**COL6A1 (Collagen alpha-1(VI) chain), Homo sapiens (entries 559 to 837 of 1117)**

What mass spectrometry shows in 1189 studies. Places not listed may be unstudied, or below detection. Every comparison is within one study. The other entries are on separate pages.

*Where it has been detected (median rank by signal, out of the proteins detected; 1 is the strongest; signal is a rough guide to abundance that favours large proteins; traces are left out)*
* LS180 cells | rank 7500 of 11000 (1 study)

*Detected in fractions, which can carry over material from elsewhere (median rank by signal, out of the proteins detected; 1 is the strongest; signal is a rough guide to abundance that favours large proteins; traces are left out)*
* palmar fascia, decellularized extracellular matrix | rank 1 of 430 (1 study)
* lung scaffold, decellularized extracellular matrix | rank 2 of 480 (1 study)
* HS-5 cells, culture medium | rank 4 of 1900 (1 study)
* stem cells from human exfoliated deciduous teeth, culture medium | rank 5 of 2100 (1 study)
* iPSC-derived cardiac fibroblast matrix, decellularized extracellular matrix | rank 9 of 5700 (1 study)
* adipocytes, extracellular vesicles | rank 4 of 920 (1 study)
* adipocytes, culture medium | rank 6 of 1600 (1 study)
* dental pulp stem cells, culture medium | rank 8 of 2300 (1 study)
* lung, extracellular matrix | rank 3 of 320 (1 study)
* adipose-derived mesenchymal stromal cells, culture medium | rank 5 of 870 (4 studies, 3 to 7)
* cerebellum, extracellular matrix | rank 4 of 390 (1 study)
* bone marrow mesenchymal stromal cells, culture medium | rank 7 of 1100 (2 studies)
* U251 cells, culture medium | rank 3 of 200 (1 study)
* pancreatic stellate cells, culture medium | rank 10 of 2100 (1 study)
* mesenchymal stem cells, culture medium | rank 7 of 950 (1 study)
* cancer-associated fibroblasts, culture medium | rank 12 of 2300 (2 studies, 9 to 14)
* ASC52telo cells, extracellular vesicles | rank 15 of 3700 (1 study)
* breast fibroblasts, extracellular vesicles | rank 9 of 1100 (1 study)
* dermal fibroblasts, extracellular matrix | rank 10 of 1400 (1 study)
* engineered vascular tissue, ECM-enriched extract (guanidine) | rank 24 of 7800 (1 study)
* brain tumor, extracellular matrix | rank 5 of 340 (1 study)
* metastatic melanoma tissue, extracellular vesicles | rank 23 of 6000 (1 study)
* adipose-derived mesenchymal stem cells, culture medium | rank 5 of 270 (1 study)
* amniotic mesenchymal stem cells, culture medium | rank 10 of 970 (1 study)
* adipose-derived stem cells, culture medium | rank 9 of 700 (1 study)
* dermis, guanidine-extractable matrix | rank 4 of 140 (1 study)
* lung, insoluble fraction | rank 13 of 1400 (1 study)
* iPSC-derived astrocytes, culture medium | rank 20 of 3100 (1 study)
* left ventricle, extracellular matrix | rank 5 of 190 (1 study)
* cerebral cortex, microvessels | rank 30 of 6100 (1 study)
* mesenchymal stromal cells, extracellular vesicles | rank 18 of 2200 (1 study)
* cardiac fibroblasts, culture medium | rank 5 of 160 (1 study)
* bone marrow mesenchymal stem cells, culture medium | rank 12 of 760 (2 studies, 10 to 13)
* skin, soluble ECM extract | rank 11 of 700 (1 study)
* skin, cellular extract | rank 18 of 1500 (1 study)
* IMR-90 cells, culture medium | rank 8 of 270 (1 study)
* mesenchymal stromal cells, culture medium | rank 6 of 150 (1 study)
* NCI-H358 cells in decellularized lung scaffold, extracellular matrix extract (Homo sapiens with Rattus norvegicus) | rank 27 of 3000 (1 study)
* IMR-90 cells, lysosomes | rank 18 of 1300 (1 study)
* HEK293 cells, culture medium | rank 22 of 1900 (2 studies, 14 to 30)
* dermis, salt-extractable matrix | rank 13 of 640 (1 study)
* prefrontal cortex, extracellular matrix | rank 10 of 350 (1 study)
* dermal fibroblasts, microfibrils | rank 9 of 270 (1 study)
* stromal vascular fraction, extracellular vesicles | rank 11 of 390 (1 study)
* placenta, extracellular matrix | rank 19 of 1100 (1 study)
* hippocampus, extracellular matrix | rank 13 of 500 (1 study)
* NB-19 cells, culture medium | rank 16 of 750 (1 study)
* palmar fascia, culture medium | rank 7 of 140 (1 study)
* cardiac progenitor cells, extracellular vesicles | rank 19 of 960 (2 studies, 14 to 24)
* lung fibroblasts, extracellular matrix | rank 19 of 850 (1 study)
* adipose-derived mesenchymal stem cells, extracellular vesicles | rank 3 of 21 (1 study)
* aortic valve, core matrisome extract | rank 18 of 740 (1 study)
* omentum, extracellular matrix | rank 18 of 730 (1 study)
* skin fibroblasts, extracellular vesicles | rank 16 of 520 (1 study)
* LN-229 cells, culture medium | rank 10 of 200 (1 study)
* aorta, heparin cation exchange peak | rank 31 of 1900 (1 study)
* fallopian tube, extracellular matrix-enriched fraction | rank 8 of 120 (1 study)
* ovary, extracellular matrix-enriched fraction | rank 11 of 220 (1 study)
* fibroblasts, culture medium | rank 24 of 970 (2 studies, 23 to 24)
* osteochondral explant culture medium, culture medium | rank 16 of 450 (1 study)
* anterior tibialis tendon, interfascicular matrix | rank 8 of 110 (1 study)
* MRC-5 cells, extracellular vesicles | rank 23 of 860 (2 studies, 19 to 27)
* colorectal cancer cell lines, culture medium | rank 51 of 4100 (1 study)
* aorta, whole extract | rank 28 of 1200 (1 study)
* WI-26 fibroblasts, culture medium | rank 36 of 2000 (1 study)
* lung, extracellular vesicles | rank 35 of 1800 (1 study)
* MDA-MB-231 cells, exosomes | rank 19 of 530 (1 study)
* glomerulus, extracellular matrix-enriched fraction | rank 27 of 1100 (1 study)
* THP-1 macrophages, culture medium | rank 29 of 1200 (1 study)
* fimbria, extracellular matrix-enriched fraction | rank 9 of 110 (1 study)
* brain microvessels, microvessels | rank 34 of 1600 (1 study)
* brain, extracellular matrix | rank 30 of 1200 (1 study)
* myotubes, culture medium | rank 45 of 2500 (1 study)
* carotid atherosclerotic plaque, extracellular vesicles | rank 28 of 980 (2 studies, 8 to 49)
* Kelly cells, culture medium | rank 24 of 690 (1 study)
* endometrial stromal cells, culture medium | rank 18 of 340 (2 studies, 16 to 19)
* vascular smooth muscle cells, extracellular matrix | rank 21 of 480 (1 study)
* MIA PaCa-2 cells, culture medium | rank 49 of 2500 (3 studies, 19 to 160)
* trophectoderm stem cells, extracellular vesicles | rank 47 of 2300 (1 study)
* HEK293T cells, culture medium | rank 39 of 1600 (1 study)
* cerebral organoids, culture medium | rank 9 of 79 (1 study)
* LN-18 cells, culture medium | rank 23 of 510 (1 study)
* Achilles tendon, interfascicular matrix | rank 10 of 95 (1 study)
* MDA-MB-231 cells, culture medium | rank 54 of 2700 (3 studies, 34 to 78)
* hBMSC-TERT cells, culture medium | rank 14 of 180 (1 study)
* glioblastoma cells, culture medium | rank 52 of 2300 (2 studies, 1 to 100)
* keratinocytes, culture medium | rank 38 of 1200 (1 study)
* 3D airway model, culture medium | rank 8 of 48 (1 study)
* dermal fibroblasts, culture medium | rank 27 of 540 (3 studies, 5 to 33)
* T98G cells, culture medium | rank 25 of 450 (1 study)
* medulloblastoma cell lines, extracellular vesicles | rank 16 of 180 (1 study)
* PANC-1 cells, culture medium | rank 50 of 1600 (3 studies, 8 to 250)
* Man-13 embryonic stem cells, culture medium | rank 63 of 2300 (1 study)
* fibroblasts, mitochondria | rank 66 of 2300 (1 study)
* aortic valve, extracellular vesicles | rank 41 of 900 (1 study)
* Wharton's jelly mesenchymal stem cells, culture medium | rank 15 of 120 (1 study)
* articular cartilage explants, culture medium | rank 30 of 460 (1 study)
* skin, amyloid fibril extract | rank 61 of 1900 (1 study)
* angular gyrus, sarkosyl-insoluble fraction | rank 120 of 7500 (1 study)
* musculoskeletal amyloidoma, Congo red-positive regions | rank 24 of 260 (1 study)
* amniotic fluid, depleted of abundant proteins (Homo sapiens with Human cytomegalovirus) | rank 47 of 960 (1 study)
* kidney tubulointerstitium, extracellular matrix-enriched fraction | rank 60 of 1500 (1 study)
* fibroblasts, nucleus (Homo sapiens with Murine respirovirus) | rank 130 of 6600 (1 study)
* fibroblasts, nucleus | rank 130 of 6600 (1 study)
* lung, soluble fraction | rank 78 of 2300 (1 study)
* lung cancer cell lines, culture medium | rank 110 of 4100 (1 study)
* 1411H cells, culture medium | rank 53 of 990 (1 study)
* spinal cord, insoluble fraction | rank 45 of 690 (1 study)
* breast, extracellular matrix | rank 40 of 540 (1 study)
* blood vessel organoids, secretome | rank 39 of 510 (1 study)
* induced pluripotent stem cells, culture medium | rank 71 of 1600 (1 study)
* cerebrospinal fluid, extracellular vesicles | rank 65 of 1300 (1 study)
* HCT116 cells, culture medium | rank 90 of 2400 (2 studies, 45 to 140)
* adipocytes, mitochondria | rank 83 of 2000 (1 study)
* iPSC-derived cardiomyocytes, culture medium | rank 73 of 1500 (1 study)
* fibroblasts, organelles | rank 150 of 6700 (1 study)
* breast adipose tissue, extracellular vesicles | rank 92 of 2300 (1 study)
* fibroblasts, organelles (Homo sapiens with Murine respirovirus) | rank 160 of 6700 (1 study)
* 3D bone model, culture medium | rank 94 of 2300 (1 study)
* fibroblasts, mitochondria-enriched membranes | rank 110 of 3100 (1 study)
* mesenchymal progenitors, culture medium | rank 28 of 190 (1 study)
* Achilles tendon, fascicles | rank 16 of 59 (1 study)
* PC-3 cells, extracellular vesicles | rank 97 of 2100 (2 studies, 41 to 150)
* anterior tibialis tendon, fascicles | rank 19 of 78 (1 study)
* cerebrospinal fluid, depleted of abundant proteins | rank 59 of 750 (3 studies, 52 to 160)
* HCC4018 cells, culture medium | rank 84 of 1500 (1 study)
* liver, low-speed pellet | rank 130 of 3600 (1 study)
* parietal cortex, extracellular matrix | rank 56 of 590 (1 study)
* trophectoderm stem cells, cell surface | rank 77 of 1000 (1 study)
* foreskin fibroblasts, nucleus | rank 170 of 4500 (1 study)
* pancreatic ductal adenocarcinoma cells, secretome | rank 140 of 3100 (1 study)
* aorta, anion exchange late peak | rank 91 of 1200 (1 study)
* AC16 cells, extracellular vesicles | rank 120 of 2000 (1 study)
* urine, extracellular vesicles | rank 90 of 1100 (7 studies, 51 to 260)
* placental mesenchymal stromal cells, extracellular vesicles | rank 80 of 880 (1 study)
* SUIT-2 cells, culture medium | rank 120 of 1900 (1 study)
* SW480 cells, culture medium | rank 170 of 3700 (2 studies, 100 to 250)
* C91/PL cells, virions (Homo sapiens with Human T-lymphotropic virus 1) | rank 140 of 2100 (1 study)
* H2228 cells, culture medium | rank 110 of 1300 (1 study)
* cerebrospinal fluid, bead-enriched fraction | rank 99 of 880 (1 study)
* vascular smooth muscle cells, extracellular vesicles | rank 160 of 2300 (2 studies, 19 to 310)
* pancreatic cancer cell lines, culture medium | rank 190 of 2900 (2 studies, 140 to 230)
* cerebral organoids, extracellular vesicles | rank 130 of 1300 (1 study)
* cerebral cortex, insoluble fraction | rank 130 of 1200 (1 study)
* LS1034 cells, culture medium | rank 280 of 5700 (1 study)
* AsPC-1 cells, culture medium | rank 140 of 1300 (1 study)
* leukocyte- and platelet-rich fibrin, culture medium | rank 110 of 900 (1 study)
* colorectal cancer organoids, culture medium | rank 240 of 3700 (1 study)
* foreskin fibroblasts, cytoplasm | rank 300 of 5900 (1 study)
* spinal microtissues, culture medium | rank 110 of 830 (1 study)
* cancer-associated myofibroblasts, culture medium | rank 130 of 1000 (1 study)
* kidney organoids, extracellular matrix | rank 240 of 3500 (1 study)
* LN-308 cells, culture medium | rank 130 of 1100 (1 study)
* K562 cells, SMA-resistant membranes | rank 110 of 710 (1 study)
* pancreatic cells, culture medium | rank 82 of 370 (1 study)
* Capan-2 cells, culture medium | rank 100 of 560 (1 study)
* BxPC-3 cells, culture medium | rank 220 of 2600 (1 study)
* RKO cells, culture medium | rank 200 of 2200 (1 study)
* aorta, anion exchange early peak | rank 160 of 1200 (1 study)
* amniotic epithelial cells, culture medium | rank 140 of 890 (1 study)
* PC-3 cells, membranes | rank 310 of 4600 (1 study)
* A549 cells, culture medium | rank 250 of 2900 (2 studies, 170 to 320)
* blood plasma, depleted of abundant proteins | rank 220 of 2200 (3 studies, 63 to 320)
* IMR-90 cells, insoluble fraction | rank 410 of 7300 (1 study)
* brain microvascular endothelial cells, extracellular vesicles | rank 220 of 2200 (2 studies, 42 to 410)
* blood serum, depleted of abundant proteins | rank 170 of 1100 (2 studies, 46 to 290)
* engineered vascular tissue, soluble extract | rank 450 of 8100 (1 study)
* SW1573 cells, culture medium | rank 160 of 970 (1 study)
* HFFF-TERT fibroblasts, cell surface | rank 220 of 1900 (2 studies, 89 to 360)
* MHCC97L cells, culture medium | rank 170 of 1100 (1 study)
* H522 cells, culture medium | rank 190 of 1300 (1 study)
* Caco-2 cells, culture medium | rank 250 of 2100 (2 studies, 150 to 350)
* PANC-1 cells, extracellular vesicles | rank 280 of 2500 (1 study)
* appendix, lysosome-enriched fraction | rank 260 of 2100 (1 study)
* LoVo cells, culture medium | rank 260 of 2100 (1 study)
* ascites, extracellular vesicles | rank 220 of 1600 (2 studies, 160 to 290)
* IGR37 cells, insoluble secretome fraction | rank 110 of 420 (1 study)
* IMR-90 cells, soluble fraction | rank 480 of 7100 (1 study)
* glioblastoma cells, mitochondria-associated membranes | rank 490 of 7500 (1 study)
* glioma cells, extracellular vesicles | rank 180 of 980 (1 study)
* amniotic fluid, extracellular vesicles | rank 340 of 3400 (3 studies, 76 to 480)
* MOLM-14 cells, extracellular vesicles | rank 320 of 2800 (1 study)
* SK-MEL-147 cells, extracellular vesicles | rank 140 of 500 (1 study)
* HIPEC cells, extracellular vesicles | rank 290 of 2200 (1 study)
* K562 cells, extracellular vesicles | rank 210 of 1200 (1 study)
* HF-TERT fibroblasts, cell surface (Homo sapiens with human cytomegalovirus) | rank 260 of 1700 (1 study)
* Brodmann area 39 cortex, sarkosyl-insoluble fraction | rank 230 of 1200 (1 study)
* HCT116 cells, extracellular vesicles | rank 230 of 1200 (2 studies, 46 to 420)
* blood plasma, extracellular vesicles | rank 230 of 1100 (2 studies, 180 to 280)
* MDA-MB-231 cells, extracellular vesicles | rank 280 of 1600 (4 studies, 61 to 480)
* LNCaP cells, extracellular vesicles | rank 440 of 3800 (1 study)
* H1975 cells, culture medium | rank 250 of 1200 (1 study)
* virions (Human betaherpesvirus 5 with Homo sapiens) | rank 350 of 2300 (2 studies, 230 to 460)
* KM12L4a cells, culture medium | rank 400 of 2700 (1 study)
* HIPEC cells, extracellular vesicles (Homo sapiens with Human betaherpesvirus 5) | rank 390 of 2300 (1 study)
* LoVo cells, extracellular vesicles | rank 360 of 2000 (1 study)
* MCF-7 cells, extracellular vesicles | rank 320 of 1500 (2 studies, 130 to 500)
* pancreatic stellate cells, cell surface | rank 350 of 1800 (1 study)
* MHCC97L cells, extracellular vesicles | rank 330 of 1500 (1 study)
* liver, RIPA-insoluble fraction | rank 350 of 1600 (1 study)
* HUVEC, culture medium | rank 500 of 3100 (1 study)
* stomach, ultrafiltrate below 10 kDa | rank 370 of 1700 (1 study)
* SW480 cells, extracellular vesicles | rank 410 of 2000 (1 study)
* HEK293T cells, extracellular vesicles | rank 430 of 2100 (3 studies, 380 to 800)
* MHCCLM3 cells, extracellular vesicles | rank 370 of 1500 (1 study)
* HEK293T cells, SEC61b-positive ER membrane vesicles | rank 400 of 1700 (1 study)
* saliva, extracellular vesicles | rank 330 of 1100 (1 study)
* skeletal muscle, mitochondria-enriched fraction | rank 330 of 1100 (1 study)
* HNSCC cell lines, culture medium | rank 550 of 3000 (1 study)
* MIHA cells, extracellular vesicles | rank 450 of 1800 (1 study)
* brain microvascular endothelial cells, culture medium | rank 460 of 1700 (1 study)
* glomerulus, cellular fraction | rank 550 of 2300 (1 study)
* ARPE-19 cells, extracellular vesicles | rank 500 of 1700 (1 study)
* prostate cancer cells, culture medium | rank 820 of 3600 (2 studies, 140 to 1500)
* A549 cells, late endosomes (Homo sapiens with Influenza A virus) | rank 1200 of 7200 (1 study)
* HEK293T cells, REEP5-positive ER membrane vesicles | rank 850 of 3700 (1 study)
* brain, sarkosyl-insoluble fraction | rank 700 of 2500 (1 study)
* fibroblasts, cytosol | rank 1200 of 6100 (1 study)
* fibroblasts, cytosol (Homo sapiens with Murine respirovirus) | rank 1200 of 5900 (1 study)
* HBEC34-KT cells, culture medium | rank 1300 of 5000 (1 study)
* HEK293 cells, mitochondria | rank 1400 of 5200 (2 studies, 720 to 2000)

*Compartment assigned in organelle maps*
* endoplasmic reticulum (UniProt gives secreted and extracellular space) | MRC-5 cells, fibroblasts, HFFF2 cells, U2OS cells, HEK293 cells, THP-1 cells, A549 cells

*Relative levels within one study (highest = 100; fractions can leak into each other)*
* central nervous system cancer cell lines 100, pleura cancer cell lines 56, thyroid cancer cells 42, autonomic ganglia cancer cell lines 34, down to haematopoietic and lymphoid cancer cell lines 4
* MDA-MB-157 cells 100, SUM149PT cells 21, HCC1143 cells 19, HCC38 cells 14, down to T47D cells 10
* HCC1937 cells 100, BT-549 cells 64, HCC2157 cells 60, HCC1599 cells 59, down to MDA-MB-468 cells 24
* hepatic stellate cells 100, liver sinusoidal endothelial cells 36, hepatocytes 10, Kupffer cells 5
* foreskin fibroblasts 100, embryoid bodies 14, induced pluripotent stem cells 13
* induced pluripotent stem cells 100, RKO cells 57, HT-29 cells 37
* foreskin fibroblasts 100, embryoid bodies 22, embryonic stem cells 20
* foreskin fibroblasts 100, embryoid bodies 23, embryonic stem cells 22
* subcutis 100, epidermis 64, dermis 19, stratum corneum 8
* RPMI-7951 cells 100, SK-MEL-3 cells 8, A375 cells 2, SH-4 cells 1, down to G-361 cells 1
* SU.86.86 cells 100, KYSE-270 cells 20
* articular cartilage superficial zone 100, articular cartilage middle zone 50, articular cartilage deep zone 35
* fibroblastic foci 100, mature scar 60, lung alveoli 31
* spinal cord 100, cerebellar cortex 21, cerebral cortex 13, medial ganglionic eminence 9, down to subplate 3
* iPSC-derived endothelial cells 100, induced pluripotent stem cells 50, HUVEC 12
* fractions of trophectoderm stem cells: extracellular vesicles 100, whole 5, nanovesicles 3
* SK-N-AS cells 100, HEK293T cells 34, Jurkat cells 13, CAL-33 cells 11
* white adipose tissue 100, stromal vascular fraction 77, adipocytes 18
* U2OS cells 100, HCT116 cells 56, HEK293T cells 50, RPE1 cells 18
* SNU-387 cells 100, SNU-182 cells 47, PH5CH hepatocytes 15, HLE cells 14, down to PLC/PRF/5 cells 2
* LPS141 cells 100, BLM cells 43, NCI-H1975 cells 40, SK-MEL-2 cells 8, down to SK-MEL-147 cells 6
* cancer-associated fibroblasts culture medium 100, colorectal cancer cell lines culture medium 22, lung cancer cell lines culture medium 20, pancreatic cancer cell lines culture medium 18
* AsPC-1 cells 100, SW1990 cells 84, MIA PaCa-2 cells 19, HPAC cells 16, down to Panc 10.05 cells 6
* GAMG cells 100, U2OS cells 7, HEK293 cells 6, LNCaP cells 5, down to A549 cells 1
* SNU-387 cells 100, SNU-182 cells 48, PH5CH-LTm cells 16, PH5CH cells 16, down to PLC/PRF/5 cells 2
* NCI-H1975 cells culture medium 100, NCI-H23 cells culture medium 22, NCI-H1437 cells culture medium 21
* GIN8 cells 100, GIN28 cells 55, astrocytes 32, GIN31 cells 16
* GIN8 cells membranes 100, GIN28 cells membranes 40, astrocytes membranes 28, GIN31 cells membranes 27
* pancreatic stellate cells 100
* gastric tumor stroma 100, gastric tumor tissue immune cells 24, gastric tumor tissue 2
* fractions of neural stem cells: cytosol 100, whole 84, nucleus 48
* fractions of HEK293T cells: REEP5-positive ER membrane vesicles 100, microsomes 22, whole 14
* fractions of HEK293T cells: SEC61b-positive ER membrane vesicles 100, microsomes 26, whole 12
* fractions of aorta: whole extract 100, anion exchange late peak 24, anion exchange early peak 13
* fractions of MDA-MB-231 cells: small extracellular vesicles 100, large extracellular vesicles 56, motile vesicles 42, blebbisomes 24

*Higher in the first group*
* 6 Gy irradiation (48 h) vs untreated, in PBRM1 knockout cells [human 1BR3-hTERT immortalized fibroblasts]: 2.2-fold (n=2)
* 22Rv1 prostate cancer cells vs benign RWPE-1 cells, both in MEM [human 22Rv1 prostate cancer cells vs human RWPE-1 benign prostate epithelial cells]: 1.5-fold (n=3)
* thalidomide-degrader-resistant vs parental [human A1847 ovarian cancer cells]: 2.3-fold (n=4)
* osteogenic induction for 14 days vs growth medium (day 0), mock control cells [human ASC/TERT1 adipose-derived mesenchymal stem cells carrying an empty vector]: 7.8-fold (n=3)
* osteogenic induction for 14 days vs growth medium (day 0), control shRNA cells [human ASC/TERT1 adipose-derived mesenchymal stem cells carrying a control shRNA vector]: 4.4-fold (n=3)
* preterm vs term birth, on day 1 of life [circulating extracellular vesicles from blood plasma of preterm neonates vs circulating extracellular vesicles from blood plasma of term neonates]: 3.1-fold (n=5)
* adipogenic differentiation (14 days) vs undifferentiated [human bone marrow-derived mesenchymal stromal cells expanded in culture]: 3-fold (n=5)
* active MSC-EV preparations vs platelet lysate EV control [extracellular vesicles from conditioned medium of human bone marrow mesenchymal stromal cells vs extracellular vesicles prepared from unconditioned platelet lysate-supplemented culture medium]: 12-fold (n=3)
* high-grade (degraded) vs low-grade (intact) cartilage from the same patients [chondrocytes freshly isolated from knee cartilage of people with osteoarthritis]: 1.5-fold (n=68)
* tazemetostat vs DMSO, wild-type HIV-1 infection [human CD4+ T cells infected in vitro with wild-type HIV-1]: 1.7-fold (n=6)
* differentiated cells vs stem cells [differentiated epithelial cells of human colon organoids grown in vitro vs stem cells of human colon organoids grown in vitro]: 2-fold (n=3)
* 1% O2 vs 20% O2 for 7 days [primary human coronary artery endothelial cells cultured for 7 days]: 1.6-fold (n=5)
* wild-type anastellin (30 µM, 24 h) vs untreated [conditioned basal media from primary human coronary artery smooth muscle cells]: 1.5-fold (n=3)
* L37AY40A mutant anastellin (30 µM, 24 h) vs untreated [conditioned basal media from primary human coronary artery smooth muscle cells]: 2.2-fold (n=3)
* Barrett's esophagus vs normal esophagus [esophageal biopsies from humans]: 5.1-fold (n=5)
* eosinophilic esophagitis vs healthy control [esophageal epithelial biopsies from adults]: 3.2-fold (n=10)
* cerebral amyloid angiopathy vs non-demented controls (Braak 0-3) [frontal cortex tissue homogenates from human donors]: 2.1-fold (n=5)
* USP18 knockout vs wild type, both treated with IFN [human HAP1 cells]: 1.6-fold (n=3)
* gefitinib-resistant HCC827/GR vs parental HCC827 [human HCC827 lung adenocarcinoma cells]: 2.1-fold (n=3)
* ATP5MG-tFT expression vs no fusion protein [human HEK293 Flp-In T-REx cells]: quantified only in ATP5MG-tFT (n=4)
* chronic heat stress 39 °C for 4 days vs 37 °C, wild type [human HEK293T cells]: 2-fold (n=3)